# Proteome of mouse interscapular brown adipose tissue at thermoneutrality (1 to 249 of 5978)

Interscapular brown fat was collected from adult male C57BL/6J mice housed alone at 30 °C for three weeks, where little heat production is needed. Brown adipocytes are packed with mitochondria and use uncoupling protein 1 to turn fuel oxidation into heat. This warm state is the low-activity baseline of a cold-exposure study.

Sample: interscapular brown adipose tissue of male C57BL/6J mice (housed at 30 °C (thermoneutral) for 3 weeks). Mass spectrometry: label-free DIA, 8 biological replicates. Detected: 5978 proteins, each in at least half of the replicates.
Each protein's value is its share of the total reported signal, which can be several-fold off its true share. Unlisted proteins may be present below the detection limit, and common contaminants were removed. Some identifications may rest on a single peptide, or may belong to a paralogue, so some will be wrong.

- Albumin (Alb) [P07724] | 26000 ppm
- 3-ketoacyl-CoA thiolase, mitochondrial (Acaa2) [Q8BWT1] | 25000 ppm
- Hemoglobin subunit beta-1 (Hbb-b1/Hbb-b2) [P02088] | 21000 ppm
- Aconitate hydratase, mitochondrial (Aco2) [Q99KI0] | 20000 ppm
- Hemoglobin subunit alpha (Hba) [P01942] | 19000 ppm
- Fatty acid-binding protein, adipocyte (Fabp4) [P04117] | 17000 ppm
- Electron transfer flavoprotein subunit beta (Etfb) [Q9DCW4] | 13000 ppm
- Electron transfer flavoprotein subunit alpha, mitochondrial (Etfa) [Q99LC5] | 12000 ppm
- Cytochrome c oxidase subunit 4 isoform 1, mitochondrial (Cox4i1) [P19783] | 10000 ppm
- Carbonic anhydrase 3 (Ca3) [P16015] | 10000 ppm
- Cytochrome c oxidase subunit 6B1 (Cox6b1) [P56391] | 9500 ppm
- Trifunctional enzyme subunit beta, mitochondrial (Hadhb) [Q99JY0] | 9500 ppm
- Glycerol-3-phosphate dehydrogenase [NAD(+)], cytoplasmic (Gpd1) [P13707] | 9400 ppm
- Alpha-enolase (Eno1/Eno2/Eno3) [P17182] | 9100 ppm
- Cytochrome c oxidase subunit 5A, mitochondrial (Cox5a) [P12787] | 8700 ppm
- Malate dehydrogenase, mitochondrial (Mdh2) [P08249] | 8700 ppm
- Medium-chain specific acyl-CoA dehydrogenase, mitochondrial (Acadm) [P45952] | 8600 ppm
- Dihydrolipoyllysine-residue succinyltransferase component of 2-oxoglutarate dehydrogenase complex, mitochondrial (Dlst) [Q9D2G2] | 8400 ppm
- Long-chain specific acyl-CoA dehydrogenase, mitochondrial (Acadl) [P51174] | 8200 ppm
- Cytochrome c oxidase subunit 2 (Mtco2) [P00405] | 8100 ppm
- Isocitrate dehydrogenase [NAD] subunit alpha, mitochondrial (Idh3a) [Q9D6R2] | 8100 ppm
- 10 kDa heat shock protein, mitochondrial (Hspe1) [Q64433] | 7700 ppm
- Histone H2AX (H2ax/H2ac21/H2ac15) [P27661] | 7400 ppm
- Actin, gamma-enteric smooth muscle (Actg2/Acta1) [P63268] | 7200 ppm
- Cytochrome c oxidase subunit 5B, mitochondrial (Cox5b) [P19536] | 7000 ppm
- Hydroxyacyl-coenzyme A dehydrogenase, mitochondrial (Hadh) [Q61425] | 6700 ppm
- Dihydrolipoyllysine-residue acetyltransferase component of pyruvate dehydrogenase complex, mitochondrial (Dlat) [Q8BMF4] | 6500 ppm
- Histone H2B type 1-F/J/L (H2bc7/H2bc14/H2bc3/…) [P10853] | 6400 ppm
- Malate dehydrogenase, cytoplasmic (Mdh1) [P14152] | 6300 ppm
- Citrate synthase, mitochondrial (Cs) [Q9CZU6] | 6100 ppm
- Succinate--CoA ligase [ADP-forming] subunit beta, mitochondrial (Sucla2) [Q9Z2I9] | 6100 ppm
- Pyruvate dehydrogenase E1 component subunit alpha, somatic form, mitochondrial (Pdha1) [P35486] | 6100 ppm
- Cytochrome b-c1 complex subunit Rieske, mitochondrial (Uqcrfs1) [Q9CR68] | 6000 ppm
- Apolipoprotein A-I (Apoa1) [Q00623] | 5700 ppm
- Peroxiredoxin-5, mitochondrial (Prdx5) [P99029] | 5700 ppm
- Enoyl-CoA hydratase, mitochondrial (Echs1) [Q8BH95] | 5600 ppm
- Acetyl-CoA acetyltransferase, mitochondrial (Acat1) [Q8QZT1] | 5200 ppm
- Cytochrome c oxidase subunit NDUFA4 (Ndufa4) [Q62425] | 5100 ppm
- Cytochrome b-c1 complex subunit 7 (Uqcrb) [Q9D855] | 5100 ppm
- Cytochrome c1, heme protein, mitochondrial (Cyc1) [Q9D0M3] | 5000 ppm
- Vimentin (Vim) [P20152] | 5000 ppm
- 60 kDa heat shock protein, mitochondrial (Hspd1) [P63038] | 4900 ppm
- Short-chain specific acyl-CoA dehydrogenase, mitochondrial (Acads) [Q07417] | 4900 ppm
- Actin, cytoplasmic 1 (Actb/Actg1) [P60710] | 4700 ppm
- Cytochrome b-c1 complex subunit 6, mitochondrial (Uqcrh) [P99028] | 4600 ppm
- Cytochrome b-c1 complex subunit 1, mitochondrial (Uqcrc1) [Q9CZ13] | 4400 ppm
- Isocitrate dehydrogenase [NADP] cytoplasmic (Idh1/Idh2) [O88844] | 4300 ppm
- Carboxylesterase 1C (Ces1c/Ces1d) [P23953] | 4300 ppm
- Cytochrome c oxidase subunit 6C (Cox6c) [Q9CPQ1] | 4200 ppm
- Fumarate hydratase, mitochondrial (Fh) [P97807] | 4100 ppm
- Methylmalonate-semialdehyde/malonate-semialdehyde dehydrogenase [acylating], mitochondrial (Aldh6a1) [Q9EQ20] | 4100 ppm
- Stress-70 protein, mitochondrial (Hspa9) [P38647] | 4000 ppm
- Thioredoxin-dependent peroxide reductase, mitochondrial (Prdx3) [P20108] | 3900 ppm
- Trifunctional enzyme subunit alpha, mitochondrial (Hadha) [Q8BMS1] | 3800 ppm
- Collagen alpha-1(I) chain (Col1a1) [P11087] | 3700 ppm
- Isocitrate dehydrogenase [NADP], mitochondrial (Idh2) [P54071] | 3700 ppm
- Pyruvate dehydrogenase E1 component subunit beta, mitochondrial (Pdhb) [Q9D051] | 3700 ppm
- Succinate--CoA ligase [ADP/GDP-forming] subunit alpha, mitochondrial (Suclg1) [Q9WUM5] | 3700 ppm
- Very long-chain specific acyl-CoA dehydrogenase, mitochondrial (Acadvl) [P50544] | 3700 ppm
- Superoxide dismutase [Cu-Zn] (Sod1) [P08228] | 3600 ppm
- ADP/ATP translocase 2 (Slc25a5) [P51881] | 3500 ppm
- ATP synthase F(1) complex subunit alpha, mitochondrial (Atp5f1a) [Q03265] | 3500 ppm
- Long-chain-fatty-acid--CoA ligase 1 (Acsl1) [P41216] | 3400 ppm
- Phosphoglycerate kinase 1 (Pgk1) [P09411] | 3400 ppm
- Galectin-1 (Lgals1) [P16045] | 3300 ppm
- 2-oxoglutarate dehydrogenase complex component E1 (Ogdh) [Q60597] | 3300 ppm
- Mitochondrial-processing peptidase subunit beta (Pmpcb/Uqcrc1) [Q9CXT8] | 3200 ppm
- 2,4-dienoyl-CoA reductase [(3E)-enoyl-CoA-producing], mitochondrial (Decr1) [Q9CQ62] | 3100 ppm
- Histone H4 (H4c1) [P62806] | 3100 ppm
- Cytochrome c, testis-specific (Cyct/Cycs) [P00015] | 3100 ppm
- Alpha-1-antitrypsin 1-1 (Serpina1a/Serpina1b/Serpina1c/…) [P07758] | 3000 ppm
- Cytochrome c, somatic (Cycs) [P62897] | 3000 ppm
- Transketolase (Tkt) [P40142] | 3000 ppm
- Enoyl-CoA delta isomerase 1, mitochondrial (Eci1) [P42125] | 3000 ppm
- Cytochrome c oxidase subunit 7A1, mitochondrial (Cox7a1) [P56392] | 2900 ppm
- Superoxide dismutase [Mn], mitochondrial (Sod2) [P09671] | 2900 ppm
- Cytochrome c oxidase subunit 7C, mitochondrial (Cox7c) [P17665] | 2900 ppm
- Ubiquitin-ribosomal protein eS31 fusion protein (Rps27a/Uba52) [P62983] | 2800 ppm
- Collagen alpha-2(I) chain (Col1a2) [Q01149] | 2800 ppm
- ADP/ATP translocase 1 (Slc25a4/Slc25a5/Slc25a31) [P48962] | 2600 ppm
- Fatty acid-binding protein, heart (Fabp3) [P11404] | 2600 ppm
- Elongation factor 1-alpha 1 (Eef1a1/Eef1a2) [P10126] | 2600 ppm
- Fatty acid synthase (Fasn) [P19096] | 2600 ppm
- Glutamine amidotransferase-like class 1 domain-containing protein 3, mitochondrial (Gatd3) [Q9D172] | 2600 ppm
- Histone H3.1 (H3c1/H3c2) [P68433] | 2600 ppm
- ATP synthase F(1) complex catalytic subunit beta, mitochondrial (Atp5f1b) [P56480] | 2500 ppm
- Glyceraldehyde-3-phosphate dehydrogenase (Gapdh) [P16858] | 2500 ppm
- Aldehyde dehydrogenase, mitochondrial (Aldh2) [P47738] | 2500 ppm
- Cytochrome b-c1 complex subunit 2, mitochondrial (Uqcrc2) [Q9DB77] | 2500 ppm
- Glycerol-3-phosphate dehydrogenase, mitochondrial (Gpd2) [Q64521] | 2500 ppm
- Serotransferrin (Tf) [Q921I1] | 2500 ppm
- Peptidyl-prolyl cis-trans isomerase A (Ppia) [P17742] | 2500 ppm
- Isocitrate dehydrogenase [NAD] subunit gamma 1, mitochondrial (Idh3g) [P70404] | 2500 ppm
- Pyruvate kinase PKM (Pkm) [P52480] | 2400 ppm
- Dihydrolipoyl dehydrogenase, mitochondrial (Dld) [O08749] | 2400 ppm
- Cytochrome c oxidase subunit 6A1, mitochondrial (Cox6a1) [P43024] | 2400 ppm
- Fructose-bisphosphate aldolase A (Aldoa) [P05064] | 2400 ppm
- Adenylate kinase 2, mitochondrial (Ak2) [Q9WTP6] | 2400 ppm
- NADH dehydrogenase [ubiquinone] flavoprotein 2, mitochondrial (Ndufv2) [Q9D6J6] | 2400 ppm
- Tropomyosin alpha-3 chain (Tpm3/Tpm1/Tpm2) [P21107] | 2400 ppm
- Heat shock cognate 71 kDa protein (Hspa8) [P63017] | 2100 ppm
- Platelet glycoprotein 4 (Cd36) [Q08857] | 2100 ppm
- Annexin A5 (Anxa5) [P48036] | 2000 ppm
- Pyruvate carboxylase, mitochondrial (Pc) [Q05920] | 2000 ppm
- NADH dehydrogenase [ubiquinone] 1 beta subcomplex subunit 10 (Ndufb10) [Q9DCS9] | 2000 ppm
- Creatine kinase M-type (Ckm) [P07310] | 2000 ppm
- Succinate dehydrogenase [ubiquinone] iron-sulfur subunit, mitochondrial (Sdhb) [Q9CQA3] | 1900 ppm
- Carboxylesterase 1D (Ces1d) [Q8VCT4] | 1900 ppm
- Heat shock 70 kDa protein 1-like (Hspa1l/Hspa2/Hspa5/…) [P16627] | 1900 ppm
- L-lactate dehydrogenase B chain (Ldhb) [P16125] | 1900 ppm
- NADH dehydrogenase [ubiquinone] iron-sulfur protein 3, mitochondrial (Ndufs3) [Q9DCT2] | 1800 ppm
- Triosephosphate isomerase (Tpi1) [P17751] | 1800 ppm
- Histone H1.2 (H1-2/H1-3) [P15864] | 1800 ppm
- Histone H1.4 (H1-4) [P43274] | 1700 ppm
- Fructose-bisphosphate aldolase C (Aldoc/Aldoa/Aldob) [P05063] | 1700 ppm
- Peripherin (Prph/Vim/Des/…) [P15331] | 1600 ppm
- Mitochondrial brown fat uncoupling protein 1 (Ucp1) [P12242] | 1600 ppm
- Heat shock-related 70 kDa protein 2 (Hspa2/Hspa8) [P17156] | 1600 ppm
- NADH dehydrogenase [ubiquinone] iron-sulfur protein 4, mitochondrial (Ndufs4) [Q9CXZ1] | 1500 ppm
- 3-hydroxyacyl-CoA dehydrogenase type-2 (Hsd17b10) [O08756] | 1500 ppm
- Elongation factor Tu, mitochondrial (Tufm) [Q8BFR5] | 1500 ppm
- Peroxiredoxin-4 (Prdx4) [O08807] | 1500 ppm
- Prohibitin 1 (Phb1) [P67778] | 1500 ppm
- Non-selective voltage-gated ion channel VDAC3 (Vdac3) [Q60931] | 1500 ppm
- Serine protease inhibitor A3K (Serpina3k/Serpina3m) [P07759] | 1500 ppm
- Phosphoglycerate mutase 1 (Pgam1) [Q9DBJ1] | 1500 ppm
- Peroxiredoxin-6 (Prdx6) [O08709] | 1500 ppm
- Acyl-CoA-binding protein (Dbi) [P31786] | 1500 ppm
- Acyl carrier protein, mitochondrial (Ndufab1) [Q9CR21] | 1500 ppm
- NADH dehydrogenase [ubiquinone] 1 beta subcomplex subunit 2, mitochondrial (Ndufb2) [Q9CPU2] | 1500 ppm
- Cathepsin B (Ctsb) [P10605] | 1500 ppm
- Cytochrome b-c1 complex subunit 8 (Uqcrq) [Q9CQ69] | 1500 ppm
- L-lactate dehydrogenase A chain (Ldha) [P06151] | 1500 ppm
- Mitochondrial pyruvate carrier 2 (Mpc2) [Q9D023] | 1500 ppm
- Enoyl-[acyl-carrier-protein] reductase, mitochondrial (Mecr) [Q9DCS3] | 1500 ppm
- Transthyretin (Ttr) [P07309] | 1400 ppm
- Perilipin-1 (Plin1) [Q8CGN5] | 1400 ppm
- NADH dehydrogenase [ubiquinone] 1 alpha subcomplex subunit 8 (Ndufa8) [Q9DCJ5] | 1400 ppm
- GTP:AMP phosphotransferase AK3, mitochondrial (Ak3) [Q9WTP7] | 1400 ppm
- 3-hydroxyisobutyrate dehydrogenase, mitochondrial (Hibadh) [Q99L13] | 1400 ppm
- Myosin light chain 1/3, skeletal muscle isoform (Myl1/Myl3) [P05977] | 1400 ppm
- Glutamine synthetase (Glul) [P15105] | 1400 ppm
- Basigin (Bsg) [P18572] | 1300 ppm
- 3-hydroxyisobutyryl-CoA hydrolase, mitochondrial (Hibch) [Q8QZS1] | 1300 ppm
- Propionyl-CoA carboxylase alpha chain, mitochondrial (Pcca) [Q91ZA3] | 1300 ppm
- Tubulin alpha-1C chain (Tuba1c) [P68373] | 1300 ppm
- Peroxiredoxin-1 (Prdx1) [P35700] | 1300 ppm
- Atypical kinase COQ8A, mitochondrial (Coq8a) [Q60936] | 1300 ppm
- Complement component 1 Q subcomponent-binding protein, mitochondrial (C1qbp) [O35658] | 1200 ppm
- Delta(3,5)-Delta(2,4)-dienoyl-CoA isomerase, mitochondrial (Ech1) [O35459] | 1200 ppm
- Parvalbumin alpha (Pvalb) [P32848] | 1200 ppm
- Heat shock protein HSP 90-beta (Hsp90ab1) [P11499] | 1200 ppm
- NADH-ubiquinone oxidoreductase 75 kDa subunit, mitochondrial (Ndufs1) [Q91VD9] | 1200 ppm
- Tubulin alpha-4A chain (Tuba4a/Tuba1c/Tuba8) [P68368] | 1200 ppm
- Histone H2A type 1-K (H2ac15) [Q8CGP7] | 1200 ppm
- D-dopachrome decarboxylase (Ddt) [O35215] | 1200 ppm
- Myosin regulatory light chain 11 (Myl11) [P97457] | 1200 ppm
- Ferritin heavy chain (Fth1) [P09528] | 1100 ppm
- NADH dehydrogenase [ubiquinone] 1 alpha subcomplex subunit 2 (Ndufa2) [Q9CQ75] | 1100 ppm
- Mitochondrial carnitine/acylcarnitine carrier protein (Slc25a20) [Q9Z2Z6] | 1100 ppm
- Cytochrome c oxidase subunit 7B, mitochondrial (Cox7b) [P56393] | 1100 ppm
- Neurofilament light polypeptide (Nefl/Nefm/Nefh/…) [P08551] | 1100 ppm
- Alpha-1-antitrypsin 1-4 (Serpina1d) [Q00897] | 1100 ppm
- Phosphatidylethanolamine-binding protein 1 (Pebp1) [P70296] | 1100 ppm
- Tubulin beta-4B chain (Tubb4b/Tubb5/Tubb2a/…) [P68372] | 1100 ppm
- Propionyl-CoA carboxylase beta chain, mitochondrial (Pccb) [Q99MN9] | 1100 ppm
- EH domain-containing protein 2 (Ehd2) [Q8BH64] | 1100 ppm
- Tropomyosin beta chain (Tpm2) [P58774] | 1100 ppm
- Fatty acid-binding protein 5 (Fabp5) [Q05816] | 1100 ppm
- Succinate dehydrogenase [ubiquinone] flavoprotein subunit, mitochondrial (Sdha) [Q8K2B3] | 1100 ppm
- Large ribosomal subunit protein P2 (Rplp2) [P99027] | 1100 ppm
- NADH dehydrogenase [ubiquinone] 1 beta subcomplex subunit 5, mitochondrial (Ndufb5) [Q9CQH3] | 1100 ppm
- Tropomyosin alpha-1 chain (Tpm1) [P58771] | 1000 ppm
- Cytochrome b5 (Cyb5a) [P56395] | 1000 ppm
- Ubiquinone biosynthesis protein COQ9, mitochondrial (Coq9) [Q8K1Z0] | 1000 ppm
- ATP-citrate synthase (Acly) [Q91V92] | 1000 ppm
- Peroxiredoxin-2 (Prdx2) [Q61171] | 1000 ppm
- Long-chain-fatty-acid--CoA ligase 6 (Acsl6) [Q91WC3] | 1000 ppm
- NADH dehydrogenase [ubiquinone] iron-sulfur protein 8, mitochondrial (Ndufs8) [Q8K3J1] | 1000 ppm
- 14-3-3 protein gamma (Ywhag) [P61982] | 1000 ppm
- Non-selective voltage-gated ion channel VDAC1 (Vdac1) [Q60932] | 1000 ppm
- Aldehyde dehydrogenase, cytosolic 1 (Aldh1a7/Aldh1a1/Aldh2/…) [O35945] | 1000 ppm
- Heat shock protein HSP 90-alpha (Hsp90aa1/Hsp90ab1) [P07901] | 990 ppm
- Phosphoglycerate kinase 2 (Pgk2/Pgk1) [P09041] | 990 ppm
- NADH dehydrogenase [ubiquinone] iron-sulfur protein 5 (Ndufs5) [Q99LY9] | 980 ppm
- Pregnancy zone protein (Pzp) [Q61838] | 960 ppm
- NADH dehydrogenase [ubiquinone] iron-sulfur protein 6, mitochondrial (Ndufs6) [P52503] | 940 ppm
- Alpha-1-antitrypsin 1-5 (Serpina1e) [Q00898] | 940 ppm
- Lipoamide acyltransferase component of branched-chain alpha-keto acid dehydrogenase complex, mitochondrial (Dbt) [P53395] | 930 ppm
- Cytochrome b-c1 complex subunit 9 (Uqcr10) [Q8R1I1] | 930 ppm
- Caveolae-associated protein 1 (Cavin1) [O54724] | 920 ppm
- Transaldolase (Taldo1) [Q93092] | 920 ppm
- Non-selective voltage-gated ion channel VDAC2 (Vdac2) [Q60930] | 910 ppm
- Hemopexin (Hpx) [Q91X72] | 910 ppm
- Heterogeneous nuclear ribonucleoprotein A1 (Hnrnpa1/Hnrnpa3) [P49312] | 910 ppm
- Nucleoside diphosphate kinase A (Nme1/Nme2) [P15532] | 900 ppm
- Carnitine O-palmitoyltransferase 2, mitochondrial (Cpt2) [P52825] | 870 ppm
- CB1 cannabinoid receptor-interacting protein 1 (Cnrip1) [Q5M8N0] | 870 ppm
- NADH dehydrogenase [ubiquinone] iron-sulfur protein 2, mitochondrial (Ndufs2) [Q91WD5] | 840 ppm
- MICOS complex subunit Mic19 (Chchd3) [Q9CRB9] | 830 ppm
- Lumican (Lum) [P51885] | 820 ppm
- Thioredoxin (Txn) [P10639] | 810 ppm
- Annexin A6 (Anxa6) [P14824] | 810 ppm
- Parkinson disease protein 7 homolog (Park7) [Q99LX0] | 810 ppm
- ADP-ribose glycohydrolase MACROD1 (Macrod1) [Q922B1] | 800 ppm
- 14-3-3 protein sigma (Sfn/Ywhag/Ywhae/…) [O70456] | 800 ppm
- Glial fibrillary acidic protein (Gfap/Vim/Krt76/…) [P03995] | 790 ppm
- Isovaleryl-CoA dehydrogenase, mitochondrial (Ivd) [Q9JHI5] | 790 ppm
- Beta-actin-like protein 2 (Actbl2) [Q8BFZ3] | 780 ppm
- Sterol carrier protein 2 (Scp2) [P32020] | 780 ppm
- Caveolin-1 (Cav1/Cav3) [P49817] | 760 ppm
- Methanethiol oxidase (Selenbp1) [P17563] | 760 ppm
- Ferritin light chain 1 (Ftl1) [P29391] | 760 ppm
- Calmodulin-1 (Calm1/Calm2/Calm3) [P0DP26] | 760 ppm
- Actin, alpha skeletal muscle (Acta1) [P68134] | 750 ppm
- NADH dehydrogenase [ubiquinone] 1 alpha subcomplex subunit 13 (Ndufa13) [Q9ERS2] | 750 ppm
- Endoplasmic reticulum chaperone BiP (Hspa5) [P20029] | 750 ppm
- Protein disulfide-isomerase A3 (Pdia3) [P27773] | 740 ppm
- Pyruvate dehydrogenase protein X component, mitochondrial (Pdhx) [Q8BKZ9] | 740 ppm
- NADH dehydrogenase [ubiquinone] 1 beta subcomplex subunit 7 (Ndufb7) [Q9CR61] | 740 ppm
- Caveolae-associated protein 2 (Cavin2) [Q63918] | 730 ppm
- NADH dehydrogenase [ubiquinone] 1 beta subcomplex subunit 4 (Ndufb4) [Q9CQC7] | 720 ppm
- Prosaposin (Psap) [Q61207] | 720 ppm
- Glutathione S-transferase Mu 1 (Gstm1) [P10649] | 720 ppm
- Heterogeneous nuclear ribonucleoproteins A2/B1 (Hnrnpa2b1) [O88569] | 720 ppm
- MICOS complex subunit Mic60 (Immt) [Q8CAQ8] | 700 ppm
- Glucose-6-phosphate isomerase (Gpi) [P06745] | 690 ppm
- Carnitine O-palmitoyltransferase 1, muscle isoform (Cpt1b) [Q924X2] | 690 ppm
- Parathymosin (Ptms) [Q9D0J8] | 690 ppm
- Microsomal glutathione S-transferase 1 (Mgst1) [Q91VS7] | 680 ppm
- Acyl-coenzyme A thioesterase 13 (Acot13) [Q9CQR4] | 680 ppm
- NADH dehydrogenase [ubiquinone] 1 beta subcomplex subunit 8, mitochondrial (Ndufb8) [Q9D6J5] | 670 ppm
- Mitochondrial import inner membrane translocase subunit Tim13 (Timm13) [P62075] | 670 ppm
- Hydroxyacid-oxoacid transhydrogenase, mitochondrial (Adhfe1) [Q8R0N6] | 660 ppm
- 14-3-3 protein zeta/delta (Ywhaz) [P63101] | 660 ppm
- Succinyl-CoA:3-ketoacid coenzyme A transferase 1, mitochondrial (Oxct1) [Q9D0K2] | 640 ppm
- NADH dehydrogenase [ubiquinone] 1 alpha subcomplex subunit 10, mitochondrial (Ndufa10) [Q99LC3] | 640 ppm
- Protein S100-A6 (S100a6) [P14069] | 640 ppm
- Cathepsin D (Ctsd) [P18242] | 640 ppm
- Carnitine O-acetyltransferase (Crat) [P47934] | 640 ppm
- Electron transfer flavoprotein-ubiquinone oxidoreductase, mitochondrial (Etfdh) [Q921G7] | 620 ppm
- Acetyl-CoA acetyltransferase, cytosolic (Acat2) [Q8CAY6] | 620 ppm
- Cytochrome c oxidase subunit 7A2, mitochondrial (Cox7a2) [P48771] | 610 ppm
- Nucleoside diphosphate kinase B (Nme2) [Q01768] | 600 ppm
- Thyroid hormone-inducible hepatic protein (Thrsp) [Q62264] | 590 ppm
- Prohibitin-2 (Phb2) [O35129] | 590 ppm
- Large ribosomal subunit protein bL12m (Mrpl12) [Q9DB15] | 590 ppm
- Annexin A2 (Anxa2) [P07356] | 580 ppm
- Adenosine 5'-monophosphoramidase HINT1 (Hint1) [P70349] | 580 ppm

Mitochondrial proteins dominate the list: beta-oxidation enzymes (ACAA2, ACADM, ACADL, HADHB, ECHS1), electron transfer flavoproteins, TCA cycle enzymes and many cytochrome c oxidase subunits. This reflects brown fat's very high mitochondrial content. Albumin and haemoglobin are prominent because the tissue is highly vascularised.